## FOLR1 (Folate receptor alpha) in Macaca mulatta [F7BP60]

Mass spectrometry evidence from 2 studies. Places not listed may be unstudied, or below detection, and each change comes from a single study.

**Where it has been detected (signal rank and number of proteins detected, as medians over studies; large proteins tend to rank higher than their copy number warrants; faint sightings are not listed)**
- kidney | rank 2000 of 5900 (1 study)
- fallopian tube | rank 2400 of 6400 (1 study)
- pituitary gland | rank 3100 of 7200 (1 study)

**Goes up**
- albumin-depleted amniotic fluid from pregnant rhesus macaques; gestation day 135 vs day 85: 1.5-fold (n=7)